## PG 18:1_22:2

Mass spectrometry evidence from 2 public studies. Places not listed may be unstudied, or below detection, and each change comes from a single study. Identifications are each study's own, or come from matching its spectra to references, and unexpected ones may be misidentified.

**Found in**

  K562 cells (Homo sapiens); 1 study
  blood plasma (Homo sapiens); 1 study

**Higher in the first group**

  human K562 cells; 1000 nM methotrexate (24 h) vs vehicle: 3.5-fold (n=10)